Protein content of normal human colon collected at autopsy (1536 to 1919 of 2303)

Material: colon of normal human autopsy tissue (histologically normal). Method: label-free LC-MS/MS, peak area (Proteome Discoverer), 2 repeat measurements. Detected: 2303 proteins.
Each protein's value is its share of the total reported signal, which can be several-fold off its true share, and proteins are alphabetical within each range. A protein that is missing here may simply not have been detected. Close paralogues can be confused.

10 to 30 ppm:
symbol	protein id	protein name
ABCA8	O94911	ABC-type organic anion transporter ABCA8
ABI3BP	Q7Z7G0	Target of Nesh-SH3
ACADS	P16219	Short-chain specific acyl-CoA dehydrogenase, mitochondrial
ACAT2	Q9BWD1	Acetyl-CoA acetyltransferase, cytosolic
ADK	P55263	Adenosine kinase
ADPRS	Q9NX46	ADP-ribosylhydrolase ARH3
ADSS2	P30520	Adenylosuccinate synthetase isozyme 2
AGO2	Q9UKV8	Protein argonaute-2
AIMP1	Q12904	Aminoacyl tRNA synthase complex-interacting multifunctional protein 1
AK4	P27144	Adenylate kinase 4, mitochondrial
AKR1B10	O60218	Aldo-keto reductase family 1 member B10
ALCAM	Q13740	CD166 antigen
ALDH1L2	Q3SY69	Mitochondrial 10-formyltetrahydrofolate dehydrogenase
ALOX5	P09917	Polyunsaturated fatty acid 5-lipoxygenase
ANP32E	Q9BTT0	Acidic leucine-rich nuclear phosphoprotein 32 family member E
APC2	O95996	Adenomatous polyposis coli protein 2
ARL6IP1	Q15041	ADP-ribosylation factor-like protein 6-interacting protein 1
ARMT1	Q9H993	Damage-control phosphatase ARMT1
ATL2	Q8NHH9	Atlastin-2
BAG3	O95817	BAG family molecular chaperone regulator 3
BANF1	O75531	Barrier-to-autointegration factor
BCAT2	O15382	Branched-chain-amino-acid aminotransferase, mitochondrial
BCLAF1	Q9NYF8	Bcl-2-associated transcription factor 1
BLM	P54132	RecQ-like DNA helicase BLM
BPNT1	O95861	3'(2'),5'-bisphosphate nucleotidase 1
BRCC3	P46736	Lys-63-specific deubiquitinase BRCC36
BTD	P43251	Biotinidase
C11orf68	Q9H3H3	UPF0696 protein C11orf68
C8A	P07357	Complement component C8 alpha chain
CBX3	Q13185	Chromobox protein homolog 3
CCS	O14618	Copper chaperone for superoxide dismutase
CD74	P04233	HLA class II histocompatibility antigen gamma chain
CHCHD2	Q9Y6H1	Coiled-coil-helix-coiled-coil-helix domain-containing protein 2
CHID1	Q9BWS9	Chitinase domain-containing protein 1
CHP1	Q99653	Calcineurin B homologous protein 1
CISD2	Q8N5K1	CDGSH iron-sulfur domain-containing protein 2
CNOT1	A5YKK6	CCR4-NOT transcription complex subunit 1
COPZ1	P61923	Coatomer subunit zeta-1
COQ9	O75208	Ubiquinone biosynthesis protein COQ9, mitochondrial
COX20	Q5RI15	Cytochrome c oxidase assembly protein COX20, mitochondrial
CPT2	P23786	Carnitine O-palmitoyltransferase 2, mitochondrial
CRAT	P43155	Carnitine O-acetyltransferase
CSK	P41240	Tyrosine-protein kinase CSK
CSRP2	Q16527	Cysteine and glycine-rich protein 2
CTNNB1	P35222	Catenin beta-1
CUL5	Q93034	Cullin-5
CYFIP1	Q7L576	Cytoplasmic FMR1-interacting protein 1
CYRIB	Q9NUQ9	CYFIP-related Rac1 interactor B
DAG1	Q14118	Dystroglycan 1
DAZAP1	Q96EP5	DAZ-associated protein 1
DCTN1	Q14203	Dynactin subunit 1
DCTN3	O75935	Dynactin subunit 3
DPP3	Q9NY33	Dipeptidyl peptidase 3
DYNC1I2	Q13409	Cytoplasmic dynein 1 intermediate chain 2
DYNLT1	P63172	Dynein light chain Tctex-type 1
DYNLT3	P51808	Dynein light chain Tctex-type 3
EIF3F	O00303	Eukaryotic translation initiation factor 3 subunit F
EIF3J	O75822	Eukaryotic translation initiation factor 3 subunit J
EIF6	P56537	Eukaryotic translation initiation factor 6
ELOB	Q15370	Elongin-B
EPS15	P42566	Epidermal growth factor receptor substrate 15
ERAP2	Q6P179	Endoplasmic reticulum aminopeptidase 2
EWSR1	Q01844	RNA-binding protein EWS
FARSB	Q9NSD9	Phenylalanine--tRNA ligase beta subunit
FCGRT	P55899	IgG receptor FcRn large subunit p51
FECH	P22830	Ferrochelatase, mitochondrial
FER1L4	A9Z1Z3	Fer-1-like protein 4
FERMT3	Q86UX7	Fermitin family homolog 3
FKBP4	Q02790	Peptidyl-prolyl cis-trans isomerase FKBP4
FNTA	P49354	Protein farnesyltransferase/geranylgeranyltransferase type-1 subunit alpha
GCN1	Q92616	Stalled ribosome sensor GCN1
GLG1	Q92896	Golgi apparatus protein 1
GMPPB	Q9Y5P6	Mannose-1-phosphate guanylyltransferase catalytic subunit beta
GNS	P15586	N-acetylglucosamine-6-sulfatase
GPA33	Q99795	Cell surface A33 antigen
GPC4	O75487	Glypican-4
GTF2I	P78347	General transcription factor II-I
HMGN4	O00479	High mobility group nucleosome-binding domain-containing protein 4
HRAS	P01112	GTPase HRas
HSD17B11	Q8NBQ5	Estradiol 17-beta-dehydrogenase 11
IDH3G	P51553	Isocitrate dehydrogenase [NAD] subunit gamma, mitochondrial
ILVBL	A1L0T0	2-hydroxyacyl-CoA lyase 2
INF2	Q27J81	Inverted formin-2
IPO5	O00410	Importin-5
ITGA2	P17301	Integrin alpha-2
ITGAM	P11215	Integrin alpha-M
ITGB3	P05106	Integrin beta-3
KNL1	Q8NG31	Outer kinetochore KNL1 complex subunit KNL1
LAMP2	P13473	Lysosome-associated membrane glycoprotein 2
LBP	P18428	Lipopolysaccharide-binding protein
LDHAL6B	Q9BYZ2	L-lactate dehydrogenase A-like 6B
LGALS9	O00182	Galectin-9
LYPLAL1	Q5VWZ2	Lysophospholipase-like protein 1
MACF1	Q9UPN3	Microtubule-actin cross-linking factor 1, isoforms 1/2/3/4/5
MACROD1	Q9BQ69	ADP-ribose glycohydrolase MACROD1
MACROH2A2	Q9P0M6	Core histone macro-H2A.2
MAN2B1	O00754	Lysosomal alpha-mannosidase
MAN2C1	Q9NTJ4	Alpha-mannosidase 2C1
MANF	P55145	Mesencephalic astrocyte-derived neurotrophic factor
MAPK10	P53779	Mitogen-activated protein kinase 10
MAPK9	P45984	Mitogen-activated protein kinase 9
MAT1A	Q00266	S-adenosylmethionine synthase isoform type-1
MAT2A	P31153	S-adenosylmethionine synthase isoform type-2
MFAP2	P55001	Microfibrillar-associated protein 2
MFAP5	Q13361	Microfibrillar-associated protein 5
MGLL	Q99685	Monoglyceride lipase
MMS19	Q96T76	MMS19 nucleotide excision repair protein homolog
MPST	P25325	3-mercaptopyruvate sulfurtransferase
MRGPRF	Q96AM1	Mas-related G-protein coupled receptor member F
MT-ND4	P03905	NADH-ubiquinone oxidoreductase chain 4
MTDH	Q86UE4	Protein LYRIC
MTHFD1	P11586	C-1-tetrahydrofolate synthase, cytoplasmic
NCS1	P62166	Neuronal calcium sensor 1
NDUFA2	O43678	NADH dehydrogenase [ubiquinone] 1 alpha subcomplex subunit 2
NDUFB9	Q9Y6M9	NADH dehydrogenase [ubiquinone] 1 beta subcomplex subunit 9
NDUFS2	O75306	NADH dehydrogenase [ubiquinone] iron-sulfur protein 2, mitochondrial
NDUFS4	O43181	NADH dehydrogenase [ubiquinone] iron-sulfur protein 4, mitochondrial
NDUFS5	O43920	NADH dehydrogenase [ubiquinone] iron-sulfur protein 5
NHLRC2	Q8NBF2	NHL repeat-containing protein 2
NIBAN2	Q96TA1	Protein Niban 2
NIPSNAP1	Q9BPW8	Protein NipSnap homolog 1
NOP58	Q9Y2X3	Nucleolar protein 58
NPEPL1	Q8NDH3	Probable aminopeptidase NPEPL1
NRAS	P01111	GTPase NRas
NUCB1	Q02818	Nucleobindin-1
NXN	Q6DKJ4	Nucleoredoxin
OSBPL9	Q96SU4	Oxysterol-binding protein-related protein 9
PACSIN2	Q9UNF0	Protein kinase C and casein kinase substrate in neurons protein 2
PBDC1	Q9BVG4	Protein PBDC1
PDAP1	Q13442	28 kDa heat- and acid-stable phosphoprotein
PEPD	P12955	Xaa-Pro dipeptidase
PGLYRP2	Q96PD5	N-acetylmuramoyl-L-alanine amidase
PI4KA	P42356	Phosphatidylinositol 4-kinase alpha
PIGS	Q96S52	GPI-anchor transamidase component PIGS
PITPNB	P48739	Phosphatidylinositol transfer protein beta isoform
PLVAP	Q9BX97	Plasmalemma vesicle-associated protein
PPM1F	P49593	Protein phosphatase 1F
PPP2R5A	Q15172	Serine/threonine-protein phosphatase 2A 56 kDa regulatory subunit alpha isoform
PPP2R5D	Q14738	Serine/threonine-protein phosphatase 2A 56 kDa regulatory subunit delta isoform
PPP6R3	Q5H9R7	Serine/threonine-protein phosphatase 6 regulatory subunit 3
PRPF19	Q9UMS4	Pre-mRNA-processing factor 19
PRXL2A	Q9BRX8	Peroxiredoxin-like 2A
PSMD13	Q9UNM6	26S proteasome non-ATPase regulatory subunit 13
PSMD6	Q15008	26S proteasome non-ATPase regulatory subunit 6
PTPN11	Q06124	Tyrosine-protein phosphatase non-receptor type 11
PYCARD	Q9ULZ3	Apoptosis-associated speck-like protein containing a CARD
QARS1	P47897	Glutamine--tRNA ligase
RAB18	Q9NP72	Ras-related protein Rab-18
RAB21	Q9UL25	Ras-related protein Rab-21
RAB2B	Q8WUD1	Ras-related protein Rab-2B
RBP1	P09455	Retinol-binding protein 1
RBP2	P50120	Retinol-binding protein 2
RECQL	P46063	ATP-dependent DNA helicase Q1
RELA	Q04206	Transcription factor p65
RO60	P10155	RNA-binding protein RO60
RPS17	P08708	Small ribosomal subunit protein eS17
RPS26	P62854	Small ribosomal subunit protein eS26
RPS27	P42677	Small ribosomal subunit protein eS27
RPS6KA2	Q15349	Ribosomal protein S6 kinase alpha-2
RPS6KA3	P51812	Ribosomal protein S6 kinase alpha-3
RTCA	O00442	RNA 3'-terminal phosphate cyclase
S100A13	Q99584	Protein S100-A13
S100A8	P05109	Protein S100-A8
SCP2	P22307	Sterol carrier protein 2
SCRN2	Q96FV2	Secernin-2
SEC11A	P67812	Signal peptidase complex catalytic subunit SEC11A
SEC23A	Q15436	Protein transport protein Sec23A
SEC61B	P60468	Protein transport protein Sec61 subunit beta
SELENOF	O60613	Selenoprotein F
SERPINA7	P05543	Thyroxine-binding globulin
SERPINB6	P35237	Serpin B6
SFXN3	Q9BWM7	Sideroflexin-3
SH3GLB2	Q9NR46	Endophilin-B2
SNX9	Q9Y5X1	Sorting nexin-9
SPARCL1	Q14515	SPARC-like protein 1
SPCS2	Q15005	Signal peptidase complex subunit 2
SRPRB	Q9Y5M8	Signal recognition particle receptor subunit beta
SRSF11	Q05519	Serine/arginine-rich splicing factor 11
SRSF9	Q13242	Serine/arginine-rich splicing factor 9
STAT6	P42226	Signal transducer and activator of transcription 6
STIM1	Q13586	Stromal interaction molecule 1
STMN1	P16949	Stathmin
STMN2	Q93045	Stathmin-2
STT3B	Q8TCJ2	Dolichyl-diphosphooligosaccharide--protein glycosyltransferase subunit STT3B
SUGT1	Q9Y2Z0	Protein SGT1 homolog
SUN2	Q9UH99	SUN domain-containing protein 2
SYNJ2BP	P57105	Synaptojanin-2-binding protein
TACC2	O95359	Transforming acidic coiled-coil-containing protein 2
TIMM13	Q9Y5L4	Mitochondrial import inner membrane translocase subunit Tim13
TIMM44	O43615	Mitochondrial import inner membrane translocase subunit TIM44
TIPRL	O75663	TIP41-like protein
TMEM205	Q6UW68	Transmembrane protein 205
TMLHE	Q9NVH6	Trimethyllysine dioxygenase, mitochondrial
TMX4	Q9H1E5	Thioredoxin-related transmembrane protein 4
TNFAIP2	Q03169	Tumor necrosis factor alpha-induced protein 2
TRA2B	P62995	Transformer-2 protein homolog beta
TRAPPC3	O43617	Trafficking protein particle complex subunit 3
TRIM25	Q14258	E3 ubiquitin/ISG15 ligase TRIM25
TSPAN8	P19075	Tetraspanin-8
UBE2H	P62256	Ubiquitin-conjugating enzyme E2 H
UBR4	Q5T4S7	E3 ubiquitin-protein ligase UBR4
UFD1	Q92890	Ubiquitin recognition factor in ER-associated degradation protein 1
UFL1	O94874	E3 UFM1-protein ligase 1
UNC93B1	Q9H1C4	Protein unc-93 homolog B1
USO1	O60763	General vesicular transport factor p115
VAMP7	P51809	Vesicle-associated membrane protein 7
WFS1	O76024	Wolframin
ZMPSTE24	O75844	CAAX prenyl protease 1 homolog

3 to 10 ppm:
symbol	accession	protein name
ACOX1	Q15067	Peroxisomal acyl-coenzyme A oxidase 1
ACP1	P24666	Low molecular weight phosphotyrosine protein phosphatase
ACSS1	Q9NUB1	Acetyl-coenzyme A synthetase 2-like, mitochondrial
ACYP1	P07311	Acylphosphatase-1
AGPS	O00116	Alkyldihydroxyacetonephosphate synthase, peroxisomal
AK5	Q9Y6K8	Adenylate kinase isoenzyme 5
AKT2	P31751	RAC-beta serine/threonine-protein kinase
ALDH3A1	P30838	Aldehyde dehydrogenase, dimeric NADP-preferring
ALDH3B1	P43353	Aldehyde dehydrogenase family 3 member B1
APOM	O95445	Apolipoprotein M
ATG7	O95352	Ubiquitin-like modifier-activating enzyme ATG7
ATL1	Q8WXF7	Atlastin-1
BZW2	Q9Y6E2	eIF5-mimic protein 1
C11orf54	Q9H0W9	Ester hydrolase C11orf54
C1QBP	Q07021	Complement component 1 Q subcomponent-binding protein, mitochondrial
C7	P10643	Complement component C7
CAMK1D	Q8IU85	Calcium/calmodulin-dependent protein kinase type 1D
CAPN5	O15484	Calpain-5
CCDC22	O60826	Coiled-coil domain-containing protein 22
CCDC6	Q16204	Coiled-coil domain-containing protein 6
CD151	P48509	CD151 antigen
CFHR5	Q9BXR6	Complement factor H-related protein 5
CLASP1	Q7Z460	CLIP-associating protein 1
CLASP2	O75122	CLIP-associating protein 2
CLGN	O14967	Calmegin
CLYBL	Q8N0X4	Citramalyl-CoA lyase, mitochondrial
COPB1	P53618	Coatomer subunit beta
COPS2	P61201	COP9 signalosome complex subunit 2
COPS5	Q92905	COP9 signalosome complex subunit 5
CSNK2B	P67870	Casein kinase II subunit beta
CUL2	Q13617	Cullin-2
CYB5B	O43169	Cytochrome b5 type B
CYFIP2	Q96F07	Cytoplasmic FMR1-interacting protein 2
DCTN4	Q9UJW0	Dynactin subunit 4
DCTPP1	Q9H773	dCTP pyrophosphatase 1
DDX3X	O00571	ATP-dependent RNA helicase DDX3X
DDX3Y	O15523	ATP-dependent RNA helicase DDX3Y
DERA	Q9Y315	Deoxyribose-phosphate aldolase
DHRS7	Q9Y394	Dehydrogenase/reductase SDR family member 7
DIABLO	Q9NR28	Diablo IAP-binding mitochondrial protein
DIAPH1	O60610	Protein diaphanous homolog 1
DNAJB1	P25685	DnaJ homolog subfamily B member 1
DNAJC3	Q13217	DnaJ homolog subfamily C member 3
DYNLRB1	Q9NP97	Dynein light chain roadblock-type 1
ECPAS	Q5VYK3	Proteasome adapter and scaffold protein ECM29
EFHD1	Q9BUP0	EF-hand domain-containing protein D1
EIF2B1	Q14232	Translation initiation factor eIF2B subunit alpha
EIF2S2	P20042	Eukaryotic translation initiation factor 2 subunit 2
EIF3H	O15372	Eukaryotic translation initiation factor 3 subunit H
EIF4B	P23588	Eukaryotic translation initiation factor 4B
EIF5B	O60841	Eukaryotic translation initiation factor 5B
ELOC	Q15369	Elongin-C
ERO1A	Q96HE7	ERO1-like protein alpha
EXOC4	Q96A65	Exocyst complex component 4
FCSK	Q8N0W3	L-fucose kinase
FKBP11	Q9NYL4	Peptidyl-prolyl cis-trans isomerase FKBP11
FTO	Q9C0B1	Alpha-ketoglutarate-dependent dioxygenase FTO
GGT5	P36269	Glutathione hydrolase 5 proenzyme
GMPR2	Q9P2T1	GMP reductase 2
GP2	P55259	Pancreatic secretory granule membrane major glycoprotein GP2
GTF2E1	P29083	General transcription factor IIE subunit 1
GUCY1A1	Q02108	Guanylate cyclase soluble subunit alpha-1
H6PD	O95479	GDH/6PGL endoplasmic bifunctional protein
HDAC1	Q13547	Histone deacetylase 1
HDAC2	Q92769	Histone deacetylase 2
HIBCH	Q6NVY1	3-hydroxyisobutyryl-CoA hydrolase, mitochondrial
HLA-F	P30511	HLA class I histocompatibility antigen, alpha chain F
HM13	Q8TCT9	Signal peptide peptidase
HUWE1	Q7Z6Z7	E3 ubiquitin-protein ligase HUWE1
IBA57	Q5T440	Iron-sulfur cluster assembly factor IBA57, mitochondrial
IGHV1-3	A0A0C4DH29	Immunoglobulin heavy variable 1-3
IGHV4-4	A0A075B6R2	Immunoglobulin heavy variable 4-4
IGHV4-59	P01825	Immunoglobulin heavy variable 4-59
IGLV3-19	P01714	Immunoglobulin lambda variable 3-19
INPP4B	O15327	Inositol polyphosphate 4-phosphatase type II
IQGAP2	Q13576	Ras GTPase-activating-like protein IQGAP2
IST1	P53990	IST1 homolog
ITGA6	P23229	Integrin alpha-6
ITIH5	Q86UX2	Inter-alpha-trypsin inhibitor heavy chain H5
ITPA	Q9BY32	Inosine triphosphate pyrophosphatase
IVD	P26440	Isovaleryl-CoA dehydrogenase, mitochondrial
LARS1	Q9P2J5	Leucine--tRNA ligase, cytoplasmic
LDAH	Q9H6V9	Lipid droplet-associated hydrolase
LRRC40	Q9H9A6	Leucine-rich repeat-containing protein 40
LSAMP	Q13449	Limbic system-associated membrane protein
MAPK8IP3	Q9UPT6	C-Jun-amino-terminal kinase-interacting protein 3
ME1	P48163	NADP-dependent malic enzyme
MMUT	P22033	Methylmalonyl-CoA mutase, mitochondrial
MRI1	Q9BV20	Methylthioribose-1-phosphate isomerase
MTA1	Q13330	Metastasis-associated protein MTA1
MTA2	O94776	Metastasis-associated protein MTA2
MTA3	Q9BTC8	Metastasis-associated protein MTA3
MYG1	Q9HB07	MYG1 exonuclease
NAMPT	P43490	Nicotinamide phosphoribosyltransferase
NAP1L4	Q99733	Nucleosome assembly protein 1-like 4
NCEH1	Q6PIU2	Neutral cholesterol ester hydrolase 1
NDUFAB1	O14561	Acyl carrier protein, mitochondrial
NES	P48681	Nestin
NEXN	Q0ZGT2	Nexilin
NISCH	Q9Y2I1	Nischarin
NOMO1	Q15155	BOS complex subunit NOMO1
NOMO2	Q5JPE7	BOS complex subunit NOMO2
NT5DC3	Q86UY8	5'-nucleotidase domain-containing protein 3
NUBP2	Q9Y5Y2	Cytosolic Fe-S cluster assembly factor NUBP2
NUP62	P37198	Nuclear pore glycoprotein p62
OLFML1	Q6UWY5	Olfactomedin-like protein 1
OPA1	O60313	Dynamin-like GTPase OPA1, mitochondrial
OSBPL11	Q9BXB4	Oxysterol-binding protein-related protein 11
PABPN1	Q86U42	Polyadenylate-binding protein 2
PCSK1N	Q9UHG2	ProSAAS
PDLIM4	P50479	PDZ and LIM domain protein 4
PDXDC1	Q6P996	Pyridoxal-dependent decarboxylase domain-containing protein 1
PECAM1	P16284	Platelet endothelial cell adhesion molecule
PHF5A	Q7RTV0	PHD finger-like domain-containing protein 5A
PLD3	Q8IV08	5'-3' exonuclease PLD3
PLSCR4	Q9NRQ2	Phospholipid scramblase 4
POR	P16435	NADPH--cytochrome P450 reductase
PPIC	P45877	Peptidyl-prolyl cis-trans isomerase C
PPIH	O43447	Peptidyl-prolyl cis-trans isomerase H
PPM1B	O75688	Protein phosphatase 1B
PPP5C	P53041	Serine/threonine-protein phosphatase 5
PRKG1	Q13976	cGMP-dependent protein kinase 1
PRND	Q9UKY0	Prion-like protein doppel
PRPSAP1	Q14558	Phosphoribosyl pyrophosphate synthase-associated protein 1
RAB22A	Q9UL26	Ras-related protein Rab-22A
RAB31	Q13636	Ras-related protein Rab-31
RABEP1	Q15276	Rab GTPase-binding effector protein 1
RABGAP1	Q9Y3P9	Rab GTPase-activating protein 1
RBM39	Q14498	RNA-binding protein 39
RPL35A	P18077	Large ribosomal subunit protein eL33
RPL8	P62917	Large ribosomal subunit protein uL2
RPS25	P62851	Small ribosomal subunit protein eS25
RPS6KA1	Q15418	Ribosomal protein S6 kinase alpha-1
SCCPDH	Q8NBX0	Saccharopine dehydrogenase-like oxidoreductase
SDR39U1	Q9NRG7	Epimerase family protein SDR39U1
SEC23IP	Q9Y6Y8	SEC23-interacting protein
SEC24C	P53992	Protein transport protein Sec24C
SETD7	Q8WTS6	Histone-lysine N-methyltransferase SETD7
SF3A1	Q15459	Splicing factor 3A subunit 1
SF3A3	Q12874	Splicing factor 3A subunit 3
SF3B2	Q13435	Splicing factor 3B subunit 2
SGCE	O43556	Epsilon-sarcoglycan
SH2D3C	Q8N5H7	SH2 domain-containing protein 3C
SIAE	Q9HAT2	Sialate O-acetylesterase
SIRT3	Q9NTG7	NAD-dependent protein deacetylase sirtuin-3, mitochondrial
SLK	Q9H2G2	STE20-like serine/threonine-protein kinase
SMARCC1	Q92922	SWI/SNF complex subunit SMARCC1
SNX3	O60493	Sorting nexin-3
SNX5	Q9Y5X3	Sorting nexin-5
SNX6	Q9UNH7	Sorting nexin-6
SOD2	P04179	Superoxide dismutase [Mn], mitochondrial
ST6GALNAC1	Q9NSC7	Alpha-N-acetylgalactosaminide alpha-2,6-sialyltransferase 1
STAT5B	P51692	Signal transducer and activator of transcription 5B
STK26	Q9P289	Serine/threonine-protein kinase 26
STK38L	Q9Y2H1	Serine/threonine-protein kinase 38-like
STX4	Q12846	Syntaxin-4
STXBP3	O00186	Syntaxin-binding protein 3
TAB1	Q15750	TGF-beta-activated kinase 1 and MAP3K7-binding protein 1
TECR	Q9NZ01	Very-long-chain enoyl-CoA reductase
THEM6	Q8WUY1	Protein THEM6
TIGAR	Q9NQ88	Fructose-2,6-bisphosphatase TIGAR
TMEM33	P57088	Transmembrane protein 33
TOR1AIP1	Q5JTV8	Torsin-1A-interacting protein 1
TRAPPC5	Q8IUR0	Trafficking protein particle complex subunit 5
TSNAX	Q99598	Translin-associated protein X
TTR	P02766	Transthyretin
TXNIP	Q9H3M7	Thioredoxin-interacting protein
UBE2O	Q9C0C9	(E3-independent) E2 ubiquitin-conjugating enzyme
UBXN1	Q04323	UBX domain-containing protein 1
UBXN7	O94888	UBX domain-containing protein 7
UNC45A	Q9H3U1	Protein unc-45 homolog A
VAPA	Q9P0L0	Vesicle-associated membrane protein-associated protein A
VAT1L	Q9HCJ6	Synaptic vesicle membrane protein VAT-1 homolog-like
VBP1	P61758	Prefoldin subunit 3
VKORC1L1	Q8N0U8	Vitamin K epoxide reductase complex subunit 1-like protein 1
VWA8	A3KMH1	von Willebrand factor A domain-containing protein 8